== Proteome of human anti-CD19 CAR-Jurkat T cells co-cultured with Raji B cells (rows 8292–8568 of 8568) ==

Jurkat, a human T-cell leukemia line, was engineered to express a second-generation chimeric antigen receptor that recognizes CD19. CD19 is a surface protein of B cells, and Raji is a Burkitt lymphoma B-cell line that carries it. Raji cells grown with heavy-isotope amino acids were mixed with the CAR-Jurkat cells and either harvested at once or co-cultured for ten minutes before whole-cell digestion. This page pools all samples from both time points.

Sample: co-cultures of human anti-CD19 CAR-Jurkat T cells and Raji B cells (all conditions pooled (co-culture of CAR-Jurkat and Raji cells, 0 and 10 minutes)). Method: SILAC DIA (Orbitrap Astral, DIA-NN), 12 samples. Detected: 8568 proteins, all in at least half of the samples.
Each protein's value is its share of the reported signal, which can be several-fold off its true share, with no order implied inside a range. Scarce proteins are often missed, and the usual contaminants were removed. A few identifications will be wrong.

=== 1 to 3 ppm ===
* ACSM3
* ADAM9
* ADD2
* ADPRM
* AFMID
* AHNAK2
* AIFM2
* AKAP6
* ANAPC11
* ANKRD13D
* ANKRD26
* ANTKMT
* AREL1
* ARHGAP44
* ARHGEF39
* ARHGEF5
* ARV1
* ASAP2
* ASH1L
* ATP7B
* ATP8B2
* AUTS2
* AZGP1
* BATF3
* BCL3
* BEND4
* BIK
* BMPR2
* BTN3A1
* C10orf90
* C12orf60
* CAMKK1
* CCDC15
* CCDC28A
* CCDC32
* CD274
* CEMIP2
* CEP295
* CFAP47
* CHRNA3
* CHST10
* CILK1
* CNTROB
* COCH
* COL27A1
* COL6A1
* COL9A2
* CPLANE1
* CPNE7
* CTAGE15/CTAGE6
* CYP7A1
* CYREN
* CYRIA
* CYTH2
* DCLRE1A
* DDX25
* DISC1
* DLX1
* DPY19L3
* DYNC1I1
* DYRK1B
* E2F2
* E4F1
* EDA2R
* EFHB
* EIF4E3
* EMP3
* ENOX2
* EP400P1
* EPB41L4B
* EPHB6
* EPOP
* EVI5
* FADS3
* FAM241B
* FAM53C
* FAM83G
* FBXL14
* FBXL17
* FBXO40
* FBXO6
* FBXW4
* FBXW8
* FERRY3
* FEZF1
* FOXO3
* FUZ
* FZD2
* GALNT14
* GATM
* GINM1
* GNB5
* GPC4
* GTDC1
* HELQ
* HSF2
* ID3
* IFFO1
* IFIT1
* IL12RB1
* IL32
* INO80D
* IP6K2
* IPP
* ISL2
* ITGA1
* ITGA3
* JSRP1
* KAT2B
* KCNN2
* KDM4D
* KIAA1191
* KICS2
* KIF3C
* KLF12
* KLHL21
* KLHL8
* LDLRAD4
* LENG9
* LRP12
* LRP6
* LY96
* MAML2
* MCM9
* MCPH1
* METTL6
* MFSD8
* MIDN
* MINDY1
* MKS1
* MMP2
* MOSPD3
* MSANTD4
* MSANTD7
* NAV1
* NCF4
* NECAB2
* NECTIN2
* NEK3
* NEK8
* NFKBIL1
* NKD1
* NLK
* NOS3
* NR1H2
* NR2F2
* NRG2
* NUMBL
* OSBPL6
* OSMR
* P2RX4
* PALS1
* PCDH9
* PCDHGC3
* PCGF3
* PDE8A
* PGBD5
* PIF1
* PIMREG
* PKP4
* PLA2G4B
* PLCB2
* PLEKHB2
* PLXNB1
* PPARGC1B
* PPIAL4D
* PPP1R37
* PROSER3
* PRR5
* PTPDC1
* PTPRU
* RAB11FIP4
* RELT
* REX1BD
* RGL2
* RGS12
* RHOQ
* RNF166
* RPGRIP1L
* RTKN2
* SECISBP2L
* SESN3
* SFI1
* SIX2
* SKIL
* SLA2
* SLAMF7
* SLC1A1
* SLC25A42
* SLC49A4
* SNAP47
* SORBS1
* SOWAHD
* SPATA20
* SPIDR
* SPINK2
* STRIP2
* SUCO
* TAFAZZIN
* TESK2
* TFE3
* TIGD4
* TIMP2
* TLCD1
* TLR3
* TMEM147
* TMEM175
* TMEM183A
* TMEM242
* TMEM94
* TNFAIP8L1
* TNKS2
* TRAF3IP1
* TTC12
* TUBD1
* TYMP
* UCP2
* USP40
* UTY
* WDFY2
* WHAMM
* WNK2
* ZCCHC2
* ZFP30
* ZFP36L1
* ZFP90
* ZFYVE27
* ZGRF1
* ZNF134
* ZNF202
* ZNF354A
* ZNF397
* ZNF408
* ZNF430
* ZNF438
* ZNF445
* ZNF518A
* ZNF525
* ZNF552
* ZNF566
* ZNF616
* ZNF692
* ZNF7
* ZNF709
* ZNF772
* ZSCAN20
* ZSCAN29
* ZSWIM3
* ZSWIM9
* ZXDC

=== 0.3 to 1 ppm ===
* ACKR3
* AMER1
* BRF2
* C1orf159
* CACNB1
* CHSY3
* COL6A3
* DLG5
* FAM200C
* FAM210B
* FMO4
* FUOM
* IGF2
* MLXIP
* POMT2
* RP1
* SH3BP5
* SH3PXD2A
* SLC2A4
* SMPDL3B
* TNFRSF9
* UNKL
* USP54
* ZMYM6
* ZNF335
* ZNF429
* ZNF562